# Arfgap2 (ADP-ribosylation factor GTPase-activating protein 2), Mus musculus (entries 1 to 183 of 366)

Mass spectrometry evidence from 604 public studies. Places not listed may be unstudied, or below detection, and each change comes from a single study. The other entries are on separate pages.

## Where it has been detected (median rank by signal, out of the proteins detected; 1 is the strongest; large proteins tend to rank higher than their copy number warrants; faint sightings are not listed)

- activated CD4+ T cells — #630 of 4600 (2 studies, 550 to 700)
- naive CD4+ T cells — #720 of 3800 (3 studies, 720 to 1700)
- spinal cord neural stem cells — #880 of 5400 (1 study)
- podocytes — #1100 of 7400 (1 study)
- alveolar type 2 cells — #850 of 3700 (1 study)
- B16 cells — #1100 of 5600 (1 study)
- colon (Mus musculus with Citrobacter rodentium) — #1100 of 4700 (1 study)
- cardiac outflow tract — #1300 of 6200 (1 study)
- skin fibroblasts — #1200 of 5400 (1 study)
- intestine — #1500 of 7600 (3 studies, 1500 to 1600)
- E0771 cells — #1300 of 6000 (1 study)
- glomeruli — #1700 of 9700 (1 study)
- neocortex — #1300 of 5100 (1 study)
- somites — #1500 of 7500 (1 study)
- liver — #1200 of 4800 (87 studies, middle half 990 to 1600)
- LLC cells — #1300 of 5500 (1 study)
- posterior presomitic mesoderm — #1500 of 7400 (1 study)
- induced regulatory T cells — #1100 of 3800 (1 study)
- primary hepatocytes — #1300 of 4900 (2 studies, 950 to 1600)
- ML-1 cells — #1500 of 7000 (1 study)
- anterior presomitic mesoderm — #1600 of 7500 (1 study)
- forebrain — #1600 of 7600 (1 study)
- head — #1400 of 5800 (1 study)
- sublingual gland — #1200 of 3900 (1 study)
- embryo — #1400 of 5700 (1 study)
- spermatocytes — #1600 of 7000 (1 study)
- activated B cells — #1700 of 7800 (2 studies, 1600 to 1800)
- tenocytes — #1500 of 6200 (1 study)
- B16-F10 cells — #1700 of 7400 (1 study)
- intestinal crypts — #1200 of 4100 (1 study)
- AML cells — #1500 of 5600 (1 study)
- blood progenitor cells — #1800 of 8300 (1 study)
- MH22a cells — #1600 of 6300 (1 study)
- type II pneumocytes — #800 of 1600 (1 study)
- CD8+ T cells — #1600 of 6500 (14 studies, middle half 1100 to 1700)
- cortical astrocytes — #1600 of 6500 (1 study)
- T cells — #1600 of 6100 (3 studies, 1300 to 2000)
- muscle — #1200 of 3500 (2 studies, 1100 to 1300)
- heart left ventricle — #1400 of 4600 (4 studies, 990 to 1700)
- CLU177 cells — #1300 of 4100 (1 study)
- gastric epithelial cells — #1400 of 4400 (1 study)
- natural killer cells — #1400 of 4600 (2 studies, 1300 to 1500)
- pancreatic cancer organoids — #1500 of 5100 (1 study)
- N9 microglia — #1600 of 6300 (1 study)
- Ba/F3 cells — #1500 of 4900 (3 studies, 1400 to 1800)
- cancer-associated fibroblasts — #1500 of 5500 (1 study)
- cultured microglia — #1700 of 7000 (1 study)
- pancreatic islets — #1600 of 5900 (5 studies, 1300 to 2500)
- muscle-tendon junction — #1200 of 3400 (1 study)
- round spermatids — #1600 of 6100 (2 studies, 1500 to 1800)
- Hoxb8-derived macrophages — #1500 of 5100 (2 studies, 1300 to 1800)
- Th2 cells — #1800 of 7200 (2 studies, 1500 to 2100)
- lymph node T cells — #1800 of 7000 (1 study)
- pelvis — #1700 of 6100 (1 study)
- γδT17 cells — #1700 of 6100 (1 study)
- cytotoxic T cells — #1800 of 6600 (5 studies, 1300 to 1900)
- forearm bone — #1700 of 6400 (1 study)
- Th17 cells — #1500 of 4600 (2 studies, 1400 to 1600)
- thalamus — #2100 of 8800 (1 study)
- pancreas — #1800 of 7000 (3 studies, 160 to 1900)
- embryonic fibroblasts — #1600 of 5500 (23 studies, middle half 1400 to 2000)
- Pfa1 cells — #1400 of 4100 (1 study)
- preCFU-E bone marrow progenitors — #1500 of 4400 (1 study)
- paw skin — #1800 of 6900 (2 studies, 1800 to 1900)
- peritoneal mast cells — #1500 of 4700 (1 study)
- diaphragm — #1700 of 6100 (1 study)
- hepatocytes — #1400 of 3900 (5 studies, 890 to 3000)
- Hepa 1-6 cells — #1800 of 6100 (2 studies, 1700 to 1800)
- thymus — #2000 of 7800 (3 studies, 1300 to 2000)
- MutuDC cells — #1800 of 6400 (1 study)
- NSC-34 cells — #1800 of 6300 (1 study)
- liver sinusoidal endothelial cells — #1800 of 6500 (1 study)
- RAW264.7 cells (Mus musculus with Streptococcus suis) — #1200 of 2800 (1 study)
- femur — #1800 of 6200 (1 study)
- C2C12 cells — #1800 of 6100 (2 studies, 1400 to 2200)
- skeletal muscle — #1400 of 3500 (12 studies, middle half 1200 to 1500)
- Paneth cells (Mus musculus with Salmonella enterica) — #1600 of 4600 (1 study)
- retina — #1500 of 4500 (11 studies, middle half 1200 to 1800)
- RAW264.7 cells — #1600 of 5100 (4 studies, 1400 to 2000)
- spleen B cells — #1800 of 5900 (2 studies, 1700 to 1900)
- BMA3.1A7 cells — #1800 of 5500 (1 study)
- osteoclasts — #1400 of 3400 (1 study)
- bone marrow-derived macrophages — #1800 of 6100 (9 studies, middle half 1800 to 1900)
- submandibular gland — #1500 of 3900 (1 study)
- glomerulus — #1800 of 6100 (3 studies, 1500 to 2500)
- ovary — #2000 of 6900 (2 studies, 1500 to 2400)
- right atrium — #1800 of 5500 (2 studies, 1700 to 1900)
- left atrium — #1700 of 5300 (2 studies, 1600 to 1900)
- quadriceps muscle — #1600 of 4200 (2 studies, 1100 to 2000)
- marginal zone B cells — #1700 of 4900 (1 study)
- BV-2 cells — #1900 of 6100 (4 studies, 1500 to 2100)
- splenic marginal zone B cells — #1700 of 4900 (1 study)
- immortalized bone marrow-derived macrophages — #1600 of 4400 (5 studies, 1300 to 2100)
- skin — #1800 of 5500 (2 studies, 1500 to 2100)
- neuroblastoma tumor — #2200 of 8200 (2 studies)
- fibroblasts — #1900 of 6400 (2 studies, 1600 to 2300)
- bEnd.3 cells — #1800 of 5300 (2 studies, 1300 to 2300)
- reprogrammed hepatocytes — #1500 of 3800 (1 study)
- macrophages — #1800 of 5500 (2 studies, 1600 to 2000)
- mammary tumor cells — #1300 of 2800 (2 studies, 1200 to 1400)
- small cell lung cancer cells — #1900 of 5700 (1 study)
- CD4+ T cells — #2100 of 7100 (7 studies, 1700 to 2500)
- neural stem cells — #1600 of 4000 (3 studies, 750 to 1900)
- neural retina — #2000 of 6200 (2 studies, 1900 to 2000)
- lineage-negative bone marrow cells — #1600 of 4000 (1 study)
- retinal progenitor cells — #1700 of 4700 (1 study)
- NIH-3T3 cells — #1800 of 4900 (7 studies, 1300 to 1900)
- Paneth cells — #1700 of 4600 (1 study)
- cortical neurons — #1900 of 5500 (5 studies, 450 to 3400)
- soleus muscle — #1800 of 4800 (5 studies, 1500 to 2400)
- colon epithelium (Mus musculus with Citrobacter rodentium) — #2000 of 6300 (1 study)
- preMegE bone marrow progenitors — #1700 of 4200 (1 study)
- immortalized macrophages — #1500 of 3400 (2 studies, 1200 to 1800)
- colon epithelial cells — #2000 of 5800 (4 studies, 1600 to 2500)
- MPC3 cells — #1300 of 2500 (1 study)
- muscle stem cells — #2000 of 5900 (2 studies, 1900 to 2100)
- lens — #1400 of 3100 (2 studies, 1100 to 1800)
- muscle satellite cells — #1400 of 2700 (1 study)
- heart — #1800 of 4400 (22 studies, middle half 1500 to 2200)
- gastrocnemius muscle — #1700 of 4100 (3 studies, 1200 to 2400)
- cultured hippocampal neurons — #1800 of 4400 (1 study)
- embryonic cerebral cortex — #2100 of 6200 (2 studies, 1800 to 2300)
- stomach — #2300 of 7700 (3 studies, 2300 to 2500)
- bone marrow neutrophils — #1700 of 4000 (3 studies, 1500 to 1900)
- cerebellum — #1800 of 4500 (10 studies, middle half 1400 to 2300)
- cortical GFP-negative cells — #1700 of 3900 (2 studies, 1400 to 2000)
- bone marrow inflammatory monocytes — #2200 of 6700 (1 study)
- spleen — #2200 of 6600 (11 studies, middle half 1600 to 2600)
- B cells — #2100 of 6000 (3 studies, 1700 to 2100)
- cecal submucosal edema — #1200 of 2100 (1 study)
- peritoneal exudate cells — #1900 of 4700 (1 study)
- J774A.1 cells — #2100 of 5900 (1 study)
- cerebral cortex — #2200 of 6300 (11 studies, middle half 2000 to 2400)
- fetal liver HSPCs — #1700 of 3800 (1 study)
- reticulocytes — #1400 of 2500 (1 study)
- naive CD8+ T cells — #1900 of 4700 (2 studies, 1800 to 2000)
- IMG microglial cells — #2400 of 7700 (2 studies)
- blastocyst — #1800 of 4400 (3 studies, 1400 to 1900)
- GT1-7 cells — #1700 of 3700 (1 study)
- mIMCD-3 cells — #2000 of 5100 (2 studies, 1900 to 2000)
- gonadal adipose tissue — #2200 of 6400 (1 study)
- lung tumor — #2000 of 5000 (2 studies, 1600 to 2300)
- MEF cells — #2000 of 5100 (1 study)
- inhibitory forebrain neurons — #1700 of 3800 (1 study)
- right ventricle — #2000 of 4900 (3 studies, 1900 to 2200)
- activated splenocytes — #2000 of 5000 (1 study)
- lung adenocarcinoma cells — #2100 of 5500 (1 study)
- pancreatic epithelial cells — #2100 of 5400 (1 study)
- leukemia stem cells — #2200 of 6100 (2 studies, 1700 to 2700)
- LM3 cells — #2200 of 5800 (1 study)
- peritoneal macrophages — #2300 of 6800 (1 study)
- pre-B cells — #1600 of 3000 (2 studies)
- iKras PDAC cells — #2100 of 5100 (1 study)
- brown adipose tissue — #2100 of 5300 (6 studies, 1400 to 3200)
- dentate gyrus — #2000 of 4700 (1 study)
- kidney — #2200 of 5900 (16 studies, middle half 1700 to 2500)
- mast cells — #2400 of 6600 (1 study)
- spinal cord macrophages — #2600 of 8400 (1 study)
- lung tumor-derived cells — #1200 of 1800 (1 study)
- epididymal white adipose tissue — #2200 of 5500 (4 studies, 1900 to 2400)
- primary myoblasts — #2300 of 6000 (1 study)
- Neuro-2a cells — #2500 of 7200 (2 studies, 2200 to 2800)
- bone marrow monocytes — #1900 of 4100 (1 study)
- kidney tubules — #2300 of 6100 (2 studies)
- cortical neurons (Mus musculus with West Nile virus) — #2100 of 4800 (1 study)
- testis — #2300 of 5900 (7 studies, 1700 to 3800)
- microglia — #2300 of 6100 (8 studies, middle half 2100 to 2800)
- T-cell blasts — #1900 of 4100 (1 study)
- adipose tissue — #2400 of 6500 (1 study)
- dorsal root ganglion — #2800 of 8800 (2 studies, 2400 to 3200)
- left ventricle — #2100 of 4800 (5 studies, 1300 to 2900)
- Hoxb8 progenitor cells — #2100 of 4800 (1 study)
- bone marrow-derived dendritic cells — #1700 of 3200 (1 study)
- brain — #2300 of 5800 (31 studies, middle half 2000 to 2700)
- hepatoma cells — #2800 of 8600 (1 study)
- prefrontal cortex — #2300 of 5600 (4 studies, 2200 to 3400)
- bone marrow pro/pre-B cells — #2000 of 4200 (1 study)
- spermatogonia — #2400 of 5900 (2 studies, 1700 to 3100)
- lung — #2400 of 6000 (16 studies, middle half 2000 to 3000)
- AML12 cells — #2000 of 4100 (3 studies, 1900 to 2400)
- liver endothelial cells — #2000 of 4100 (1 study)
- granulosa cells — #1800 of 3200 (1 study)
- cortical thymic epithelial cells — #1700 of 2900 (1 study)